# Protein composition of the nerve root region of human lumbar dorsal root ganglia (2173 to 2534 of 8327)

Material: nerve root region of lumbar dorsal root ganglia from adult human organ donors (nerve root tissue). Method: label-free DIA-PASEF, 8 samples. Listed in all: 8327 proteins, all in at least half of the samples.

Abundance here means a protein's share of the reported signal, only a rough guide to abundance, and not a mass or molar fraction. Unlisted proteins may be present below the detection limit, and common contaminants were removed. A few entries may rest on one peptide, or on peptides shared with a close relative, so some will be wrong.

gene name	protein name	amount (ppm)	seen in
ABCD3	ATP-binding cassette sub-family D member 3	51	8/8
CD55	Complement decay-accelerating factor	51	8/8
ARSA	Arylsulfatase A	51	8/8
SH3GLB1	Endophilin-B1	51	8/8
CAPN5	Calpain-5	51	8/8
CYP27A1	Sterol 26-hydroxylase, mitochondrial	51	8/8
CD36	Platelet glycoprotein 4	51	7/8
NAE1	NEDD8-activating enzyme E1 regulatory subunit	51	8/8
AKR7L	Aflatoxin B1 aldehyde reductase member 4	51	8/8
MTURN	Maturin	51	8/8
LYPLAL1	Lysophospholipase-like protein 1	51	8/8
IGKV3D-15	Immunoglobulin kappa variable 3D-15	51	8/8
ABI1	Abl interactor 1	51	8/8
ITGA2	Integrin alpha-2	51	8/8
TOMM34	Mitochondrial import receptor subunit TOM34	51	8/8
ERGIC1	Endoplasmic reticulum-Golgi intermediate compartment protein 1	51	8/8
EML3	Echinoderm microtubule-associated protein-like 3	51	8/8
ROCK2	Rho-associated protein kinase 2	51	8/8
RSL1D1	Ribosomal L1 domain-containing protein 1	50	8/8
NAP1L5	Nucleosome assembly protein 1-like 5	50	8/8
PACSIN3	Protein kinase C and casein kinase substrate in neurons protein 3	50	8/8
TIMM50	Mitochondrial import inner membrane translocase subunit TIM50	50	8/8
TSNAX	Translin-associated protein X	50	8/8
FYN	Tyrosine-protein kinase Fyn	50	8/8
TKFC	Triokinase/FMN cyclase	50	8/8
SF1	Splicing factor 1	50	8/8
FAM120A	Constitutive coactivator of PPAR-gamma-like protein 1	50	8/8
AGTRAP	Type-1 angiotensin II receptor-associated protein	50	8/8
AFDN	Afadin	50	8/8
NDRG3	Protein NDRG3	50	8/8
OSTF1	Osteoclast-stimulating factor 1	50	8/8
DR1	Protein Dr1	50	8/8
SHISA4	Protein shisa-4	50	8/8
ADI1	Acireductone dioxygenase	50	8/8
PALLD	Palladin	50	8/8
NOMO2	BOS complex subunit NOMO2	50	8/8
NDUFS5	NADH dehydrogenase [ubiquinone] iron-sulfur protein 5	50	8/8
LARS1	Leucine--tRNA ligase, cytoplasmic	50	8/8
RAB9A	Ras-related protein Rab-9A	50	8/8
MAPK8IP3	C-Jun-amino-terminal kinase-interacting protein 3	50	8/8
MAZ	Myc-associated zinc finger protein	50	8/8
PIP4K2A	Phosphatidylinositol 5-phosphate 4-kinase type-2 alpha	50	8/8
WDR77	Methylosome protein WDR77	50	8/8
ACOX1	Peroxisomal acyl-coenzyme A oxidase 1	50	8/8
PML	Protein PML	50	8/8
SFXN1	Sideroflexin-1	50	8/8
COLGALT1	Procollagen galactosyltransferase 1	50	8/8
ALG2	Alpha-1,3/1,6-mannosyltransferase ALG2	50	8/8
KBTBD11	Kelch repeat and BTB domain-containing protein 11	50	8/8
MTX1	Metaxin-1	50	8/8
SF3A2	Splicing factor 3A subunit 2	50	8/8
SH3KBP1	SH3 domain-containing kinase-binding protein 1	50	8/8
PLIN1	Perilipin-1	50	8/8
ACTR10	Actin-related protein 10	50	8/8
TMEM119	Transmembrane protein 119	50	8/8
PPIF	Peptidyl-prolyl cis-trans isomerase F, mitochondrial	50	8/8
RPA2	Replication protein A 32 kDa subunit	49	8/8
CNPY2	Protein canopy homolog 2	49	8/8
CIAPIN1	Anamorsin	49	8/8
GORASP2	Golgi reassembly-stacking protein 2	49	8/8
PDLIM2	PDZ and LIM domain protein 2	49	8/8
PPIG	Peptidyl-prolyl cis-trans isomerase G	49	8/8
GEMIN4	Gem-associated protein 4	49	8/8
FHOD1	FH1/FH2 domain-containing protein 1	49	8/8
LUC7L	Putative RNA-binding protein Luc7-like 1	49	8/8
SRRM2	Serine/arginine repetitive matrix protein 2	49	8/8
IGFBP6	Insulin-like growth factor-binding protein 6	49	8/8
SMAP1	Stromal membrane-associated protein 1	49	8/8
MAGED2	Melanoma-associated antigen D2	49	8/8
HLA-E	HLA class I histocompatibility antigen, alpha chain E	49	8/8
CCNL1	Cyclin-L1	49	8/8
DNAJB6	DnaJ homolog subfamily B member 6	49	8/8
FERMT3	Fermitin family homolog 3	49	8/8
ATAD3A	ATPase family AAA domain-containing protein 3A	49	8/8
SUPT16H	FACT complex subunit SPT16	49	8/8
PSMD8	26S proteasome non-ATPase regulatory subunit 8	49	8/8
LMO7	LIM domain only protein 7	49	8/8
HYI	Putative hydroxypyruvate isomerase	49	8/8
STIM1	Stromal interaction molecule 1	49	8/8
SLC1A5	Neutral amino acid transporter B(0)	49	8/8
ARPC5L	Actin-related protein 2/3 complex subunit 5-like protein	49	8/8
PCCB	Propionyl-CoA carboxylase beta chain, mitochondrial	49	8/8
ERMP1	Endoplasmic reticulum metallopeptidase 1	49	8/8
CYB5B	Cytochrome b5 type B	48	8/8
APOL1	Apolipoprotein L1	48	8/8
SCRIB		48	8/8
CYBB	NADPH oxidase 2	48	8/8
DTYMK	Thymidylate kinase	48	8/8
SCFD1	Sec1 family domain-containing protein 1	48	8/8
H6PD	GDH/6PGL endoplasmic bifunctional protein	48	8/8
CEP135	Centrosomal protein of 135 kDa	48	8/8
SPART	Spartin	48	8/8
TMEM65	Transmembrane protein 65	48	8/8
ITPRID2	Protein ITPRID2	48	8/8
CYTH1	Cytohesin-1	48	8/8
DST	Dystonin	48	8/8
ASL	Argininosuccinate lyase	48	8/8
CPQ	Carboxypeptidase Q	48	8/8
ZFR	Zinc finger RNA-binding protein	48	8/8
RABGGTA	Geranylgeranyl transferase type-2 subunit alpha	48	8/8
TPR	Nucleoprotein TPR	48	8/8
TRA2A	Transformer-2 protein homolog alpha	48	8/8
EXOC4	Exocyst complex component 4	48	8/8
HSPA12B	Heat shock 70 kDa protein 12B	48	8/8
ANK3	Ankyrin-3	48	8/8
GCLM	Glutamate--cysteine ligase regulatory subunit	48	8/8
PCBD2	Pterin-4-alpha-carbinolamine dehydratase 2	48	8/8
AMPH	Amphiphysin	48	8/8
P2RY12	P2Y purinoceptor 12	48	8/8
ENG	Endoglin	48	8/8
TRIP10	Cdc42-interacting protein 4	48	8/8
THBS3	Thrombospondin-3	48	8/8
PAFAH1B3	Platelet-activating factor acetylhydrolase IB subunit alpha1	48	8/8
GCDH	Glutaryl-CoA dehydrogenase, mitochondrial	48	8/8
NDUFA13	NADH dehydrogenase [ubiquinone] 1 alpha subcomplex subunit 13	47	8/8
NDUFA5	NADH dehydrogenase [ubiquinone] 1 alpha subcomplex subunit 5	47	8/8
LY6D	Lymphocyte antigen 6D	47	8/8
MOB1A	MOB kinase activator 1A	47	8/8
SLC27A1	Long-chain fatty acid transport protein 1	47	8/8
GBE1	1,4-alpha-glucan-branching enzyme	47	8/8
ARGLU1	Arginine and glutamate-rich protein 1	47	8/8
ADPRS	ADP-ribosylhydrolase ARH3	47	8/8
PROS1	Vitamin K-dependent protein S	47	8/8
EIF4G2	Eukaryotic translation initiation factor 4 gamma 2	47	8/8
HINT2	Adenosine 5'-monophosphoramidase HINT2	47	8/8
PGRMC2	Membrane-associated progesterone receptor component 2	47	8/8
ANKS1A	Ankyrin repeat and SAM domain-containing protein 1A	47	8/8
EPS8	Epidermal growth factor receptor kinase substrate 8	47	8/8
EMC1	ER membrane protein complex subunit 1	47	8/8
NLN	Neurolysin, mitochondrial	47	8/8
PPP6C	Serine/threonine-protein phosphatase 6 catalytic subunit	47	8/8
PAPSS2	Bifunctional 3'-phosphoadenosine 5'-phosphosulfate synthase 2	47	8/8
SUN1	SUN domain-containing protein 1	47	8/8
NDUFB6	NADH dehydrogenase [ubiquinone] 1 beta subcomplex subunit 6	47	8/8
SMARCA5	SWI/SNF-related matrix-associated actin-dependent regulator of chromatin subfamily A member 5	47	8/8
DCTN5	Dynactin subunit 5	47	8/8
TRIQK	Triple QxxK/R motif-containing protein	47	8/8
BCAP29	B-cell receptor-associated protein 29	47	8/8
MRC1	Macrophage mannose receptor 1	47	8/8
VSIG4	V-set and immunoglobulin domain-containing protein 4	47	8/8
NIT1	Deaminated glutathione amidase	47	8/8
TTLL12	Tubulin--tyrosine ligase-like protein 12	47	8/8
GET3	ATPase GET3	47	8/8
COX7B	Cytochrome c oxidase subunit 7B, mitochondrial	46	8/8
PFKFB2	6-phosphofructo-2-kinase/fructose-2,6-bisphosphatase 2	46	8/8
RO60	RNA-binding protein RO60	46	8/8
HNRNPUL1	Heterogeneous nuclear ribonucleoprotein U-like protein 1	46	8/8
CORO7	Coronin-7	46	8/8
THOP1	Thimet oligopeptidase	46	8/8
CC2D1B	Coiled-coil and C2 domain-containing protein 1B	46	8/8
SEC14L2	SEC14-like protein 2	46	8/8
PDP1	[Pyruvate dehydrogenase [acetyl-transferring]]-phosphatase 1, mitochondrial	46	8/8
ATP5F1E	ATP synthase F(1) complex subunit epsilon, mitochondrial	46	8/8
KCNAB2	Voltage-gated potassium channel subunit beta-2	46	8/8
EPN1	Epsin-1	46	8/8
NCAM2	Neural cell adhesion molecule 2	46	8/8
TMEM126A	Transmembrane protein 126A	46	8/8
STK24	Serine/threonine-protein kinase 24	46	8/8
APOC3	Apolipoprotein C-III	46	8/8
MAP6	Microtubule-associated protein 6	46	8/8
CYBC1	Cytochrome b-245 chaperone 1	46	8/8
NECAP1	Adaptin ear-binding coat-associated protein 1	46	8/8
CADPS	Calcium-dependent secretion activator 1	46	8/8
TCEA1	Transcription elongation factor A protein 1	46	8/8
MICAL1	[F-actin]-monooxygenase MICAL1	46	8/8
ITGAM	Integrin alpha-M	46	8/8
CASK	Peripheral plasma membrane protein CASK	46	8/8
RDH14	Retinol dehydrogenase 14	46	8/8
GOLGA7	Golgin subfamily A member 7	46	8/8
FAM98B	Protein FAM98B	46	8/8
FAM184A	Protein FAM184A	46	8/8
FDX1	Adrenodoxin, mitochondrial	46	8/8
AGK	Acylglycerol kinase, mitochondrial	46	8/8
NFIC	Nuclear factor 1 C-type	46	8/8
MARK1	Serine/threonine-protein kinase MARK1	46	8/8
PRMT5	Protein arginine N-methyltransferase 5	46	8/8
SLIRP	SRA stem-loop-interacting RNA-binding protein, mitochondrial	46	8/8
MIEN1	Migration and invasion enhancer 1	46	8/8
UBE2O	(E3-independent) E2 ubiquitin-conjugating enzyme	46	8/8
SCIN	Scinderin	46	8/8
POLR2E	DNA-directed RNA polymerases I, II, and III subunit RPABC1	46	8/8
IGFALS	Insulin-like growth factor-binding protein complex acid labile subunit	46	8/8
CDC42EP1	Cdc42 effector protein 1	46	8/8
MTA2	Metastasis-associated protein MTA2	45	8/8
MRC2	C-type mannose receptor 2	45	8/8
TRIOBP	TRIO and F-actin-binding protein	45	8/8
SLC25A10	Mitochondrial dicarboxylate carrier	45	8/8
ACIN1	Apoptotic chromatin condensation inducer in the nucleus	45	8/8
ABHD16A	Phosphatidylserine lipase ABHD16A	45	8/8
NUP93	Nuclear pore complex protein Nup93	45	8/8
AK8	Adenylate kinase 8	45	7/8
SMARCC1	SWI/SNF complex subunit SMARCC1	45	8/8
AGO4	Protein argonaute-4	45	8/8
SMARCA1	SWI/SNF-related matrix-associated actin-dependent regulator of chromatin subfamily A member 1	45	8/8
COPS6	COP9 signalosome complex subunit 6	45	8/8
PLCB1	1-phosphatidylinositol 4,5-bisphosphate phosphodiesterase beta-1	45	8/8
SQSTM1	Sequestosome-1	45	8/8
ANO6	Anoctamin-6	45	8/8
SRP68	Signal recognition particle subunit SRP68	45	8/8
SNRNP200	U5 small nuclear ribonucleoprotein 200 kDa helicase	45	8/8
PFDN2	Prefoldin subunit 2	45	8/8
ZNF263	Zinc finger protein 263	45	5/8
GPM6A	Neuronal membrane glycoprotein M6-a	45	8/8
NEBL	Nebulette	45	8/8
SDCBP	Syntenin-1	45	8/8
TAP2	Antigen peptide transporter 2	45	8/8
RAP2C	Ras-related protein Rap-2c	45	8/8
IGHV3-64D	Immunoglobulin heavy variable 3-64D	45	8/8
SUMF2	Inactive C-alpha-formylglycine-generating enzyme 2	45	8/8
TOMM22	Mitochondrial import receptor subunit TOM22 homolog	45	8/8
DHRS3	Short-chain dehydrogenase/reductase 3	45	8/8
IGHV3-38	Probable non-functional immunoglobulin heavy variable 3-38	45	8/8
ADRM1	Proteasomal ubiquitin receptor ADRM1	45	8/8
GMPR2	GMP reductase 2	45	8/8
SMTN	Smoothelin	45	8/8
GNL1	Guanine nucleotide-binding protein-like 1	45	8/8
FNTB	Protein farnesyltransferase subunit beta	45	8/8
ABCA6	ATP-binding cassette sub-family A member 6	45	8/8
PAPSS1	Bifunctional 3'-phosphoadenosine 5'-phosphosulfate synthase 1	45	8/8
NPTN	Neuroplastin	45	8/8
HLA-DPA1	HLA class II histocompatibility antigen, DP alpha 1 chain	45	8/8
TPP1	Tripeptidyl-peptidase 1	45	8/8
CLASP1	CLIP-associating protein 1	45	8/8
MTARC1	Mitochondrial amidoxime-reducing component 1	45	8/8
CSNK2B	Casein kinase II subunit beta	45	8/8
THUMPD1	THUMP domain-containing protein 1	45	8/8
ACYP1	Acylphosphatase-1	45	8/8
RRM2B	Ribonucleoside-diphosphate reductase subunit M2 B	45	8/8
PPP1R9B	Neurabin-2	44	8/8
ENPP4	Bis(5'-adenosyl)-triphosphatase ENPP4	44	8/8
MYLK	Myosin light chain kinase, smooth muscle	44	8/8
DIABLO	Diablo IAP-binding mitochondrial protein	44	8/8
TMA7	Translation machinery-associated protein 7	44	8/8
WASHC4	WASH complex subunit 4	44	8/8
VPS4B	Vacuolar protein sorting-associated protein 4B	44	8/8
ALDH18A1	Delta-1-pyrroline-5-carboxylate synthase	44	8/8
DFFA	DNA fragmentation factor subunit alpha	44	8/8
RRS1	Ribosome biogenesis regulatory protein homolog	44	8/8
HSDL2	Hydroxysteroid dehydrogenase-like protein 2	44	8/8
PLGRKT	Plasminogen receptor (KT)	44	8/8
COPS8	COP9 signalosome complex subunit 8	44	8/8
EHBP1	EH domain-binding protein 1	44	8/8
NPLOC4	Nuclear protein localization protein 4 homolog	44	8/8
TRIM25	E3 ubiquitin/ISG15 ligase TRIM25	44	8/8
ATP6AP1	V-type proton ATPase subunit S1	44	8/8
ACAD9	Complex I assembly factor ACAD9, mitochondrial	44	8/8
KIAA0408	Uncharacterized protein KIAA0408	44	8/8
PPP1R12A	Protein phosphatase 1 regulatory subunit 12A	44	8/8
OGA	Protein O-GlcNAcase	44	8/8
RER1	Protein RER1	44	8/8
CBFB	Core-binding factor subunit beta	44	8/8
DTD1	D-aminoacyl-tRNA deacylase 1	44	8/8
GPC4	Glypican-4	44	8/8
TRAPPC5	Trafficking protein particle complex subunit 5	44	8/8
TNKS1BP1	182 kDa tankyrase-1-binding protein	44	8/8
WDFY1	WD repeat and FYVE domain-containing protein 1	44	8/8
NME3	Nucleoside diphosphate kinase 3	44	8/8
COX6C	Cytochrome c oxidase subunit 6C	44	8/8
SNRNP40	U5 small nuclear ribonucleoprotein 40 kDa protein	44	8/8
IFIT2	Interferon-induced protein with tetratricopeptide repeats 2	44	8/8
ISCU	Iron-sulfur cluster assembly enzyme ISCU	44	8/8
STBD1	Starch-binding domain-containing protein 1	44	8/8
HEXA	Beta-hexosaminidase subunit alpha	44	8/8
CCDC22	Coiled-coil domain-containing protein 22	44	8/8
HDGFL2	Hepatoma-derived growth factor-related protein 2	44	8/8
THEM6	Protein THEM6	44	8/8
FDXR	NADPH:adrenodoxin oxidoreductase, mitochondrial	44	8/8
PLAA	Phospholipase A-2-activating protein	43	8/8
PPP1R18	Phostensin	43	8/8
NCLN	BOS complex subunit NCLN	43	8/8
ACSS3	Acyl-CoA synthetase short-chain family member 3, mitochondrial	43	8/8
LRRC1	Leucine-rich repeat-containing protein 1	43	8/8
GAB1	GRB2-associated-binding protein 1	43	8/8
GGH	Gamma-glutamyl hydrolase	43	8/8
PHLDA3	Pleckstrin homology-like domain family A member 3	43	8/8
CAPN3	Calpain-3	43	7/8
CCAR2	Cell cycle and apoptosis regulator protein 2	43	8/8
UBTF	Nucleolar transcription factor 1	43	8/8
NRBP2	Nuclear receptor-binding protein 2	43	8/8
EMC3	ER membrane protein complex subunit 3	43	8/8
NDUFV3	NADH dehydrogenase [ubiquinone] flavoprotein 3, mitochondrial	43	8/8
BCS1L	Mitochondrial chaperone BCS1	43	8/8
NENF	Neudesin	43	8/8
UBL3	Ubiquitin-like protein 3	43	8/8
SCAMP2	Secretory carrier-associated membrane protein 2	43	8/8
NDUFS4	NADH dehydrogenase [ubiquinone] iron-sulfur protein 4, mitochondrial	43	8/8
POR	NADPH--cytochrome P450 reductase	43	8/8
ARPIN	Arpin	43	8/8
SNU13	NHP2-like protein 1	43	8/8
PSMD7	26S proteasome non-ATPase regulatory subunit 7	43	8/8
URM1	Ubiquitin-related modifier 1	43	8/8
RABL6	Rab-like protein 6	43	8/8
SEMA3B	Semaphorin-3B	43	8/8
ZFP62	Zinc finger protein 62 homolog	43	8/8
ARHGAP31	Rho GTPase-activating protein 31	43	8/8
PNPT1	Polyribonucleotide nucleotidyltransferase 1, mitochondrial	43	8/8
TOP2A	DNA topoisomerase 2-alpha	43	8/8
NCK1	SH2/SH3 adapter protein NCK1	43	8/8
RCOR3	REST corepressor 3	43	8/8
ZMPSTE24	CAAX prenyl protease 1 homolog	43	8/8
ARL1	ADP-ribosylation factor-like protein 1	43	8/8
HINT3	Adenosine 5'-monophosphoramidase HINT3	43	8/8
NUDT21	Cleavage and polyadenylation specificity factor subunit 5	42	8/8
RPRD1B	Regulation of nuclear pre-mRNA domain-containing protein 1B	42	8/8
PPIL1	Peptidyl-prolyl cis-trans isomerase-like 1	42	8/8
CUL3	Cullin-3	42	8/8
FAM114A1	Protein NOXP20	42	8/8
PHLDB1	Pleckstrin homology-like domain family B member 1	42	8/8
GGPS1	Geranylgeranyl pyrophosphate synthase	42	8/8
HMGCL	Hydroxymethylglutaryl-CoA lyase, mitochondrial	42	8/8
TRAPPC6B	Trafficking protein particle complex subunit 6B	42	8/8
RHOB	Rho-related GTP-binding protein RhoB	42	8/8
UACA	Uveal autoantigen with coiled-coil domains and ankyrin repeats	42	8/8
CDV3	Protein CDV3 homolog	42	8/8
EIF2A	Eukaryotic translation initiation factor 2A	42	8/8
AK4	Adenylate kinase 4, mitochondrial	42	8/8
C20orf27		42	8/8
MAP7D2	MAP7 domain-containing protein 2	42	8/8
ARHGAP18	Rho GTPase-activating protein 18	42	8/8
RANGAP1	Ran GTPase-activating protein 1	42	8/8
PSPC1	Paraspeckle component 1	42	8/8
EFHD2	EF-hand domain-containing protein D2	42	8/8
BIN3	Bridging integrator 3	42	8/8
RPS27L	Ribosomal protein eS27-like	42	8/8
PAK3	Serine/threonine-protein kinase PAK 3	42	8/8
PAXX	Protein PAXX	42	8/8
DOCK5	Dedicator of cytokinesis protein 5	42	8/8
LMF2	Lipase maturation factor 2	42	8/8
SMARCA2	SWI/SNF-related matrix-associated actin-dependent regulator of chromatin subfamily A member 2	42	8/8
CAPRIN1	Caprin-1	42	8/8
ERC1	ELKS/Rab6-interacting/CAST family member 1	42	8/8
FXR1	RNA-binding protein FXR1	42	8/8
RUSF1	RUS family member 1	42	8/8
PCCA	Propionyl-CoA carboxylase alpha chain, mitochondrial	42	8/8
PCK2	Phosphoenolpyruvate carboxykinase [GTP], mitochondrial	42	8/8
USP47	Ubiquitin carboxyl-terminal hydrolase 47	42	8/8
UBE3A	Ubiquitin-protein ligase E3A	42	8/8
PPAT	Amidophosphoribosyltransferase	42	8/8
LZIC	Protein LZIC	42	8/8
CIAO1	Probable cytosolic iron-sulfur protein assembly protein CIAO1	42	8/8
RPS17	Small ribosomal subunit protein eS17	42	8/8
SMS	Spermine synthase	42	8/8
TMEM97	Sigma intracellular receptor 2	42	8/8
AP3S1	AP-3 complex subunit sigma-1	42	8/8
RAB4B	Ras-related protein Rab-4B	42	8/8
HDAC1	Histone deacetylase 1	42	8/8
CSK	Tyrosine-protein kinase CSK	42	8/8
TMEM167A	Protein kish-A	41	8/8
ZSWIM8	Zinc finger SWIM domain-containing protein 8	41	8/8
DIP2B	Disco-interacting protein 2 homolog B	41	8/8
ENTPD1	Ectonucleoside triphosphate diphosphohydrolase 1	41	8/8
FCGR2A	Low affinity immunoglobulin gamma Fc region receptor II-a	41	8/8
PDGFRB	Platelet-derived growth factor receptor beta	41	8/8
STAM	Signal transducing adapter molecule 1	41	8/8
DHH	Desert hedgehog protein	41	8/8
ATP6V1H	V-type proton ATPase subunit H	41	8/8
NTPCR	Cancer-related nucleoside-triphosphatase	41	8/8
NPC2	NPC intracellular cholesterol transporter 2	41	8/8
IAH1	Isoamyl acetate-hydrolyzing esterase 1 homolog	41	8/8
IGF2BP2	Insulin-like growth factor 2 mRNA-binding protein 2	41	8/8
PTPN23	Tyrosine-protein phosphatase non-receptor type 23	41	8/8
SYNJ2BP	Synaptojanin-2-binding protein	41	8/8